**Tcl1b5 (Protein TCL1B5) in Mus musculus [P56845]**

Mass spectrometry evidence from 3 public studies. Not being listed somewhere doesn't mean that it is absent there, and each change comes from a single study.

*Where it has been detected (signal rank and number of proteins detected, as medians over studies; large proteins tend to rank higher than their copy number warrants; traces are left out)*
- oocytes and preimplantation embryos: no. 900 of 2600 (1 study)
- late 2-cell embryo: no. 1500 of 5200 (2 studies, 1400 to 1600)
- MII oocytes: no. 2000 of 5200 (2 studies, 1600 to 2400)
- late 1-cell embryo: no. 2000 of 5200 (2 studies, 1700 to 2300)

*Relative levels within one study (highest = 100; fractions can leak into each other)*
- 4-cell embryo 100, late 2-cell embryo 96, 8-cell embryo 69, MII oocytes 61, down to blastocyst 17

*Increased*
- untreated culture for 12 h vs 0 h — cultured early preimplantation embryos of mice — 3× (n=2)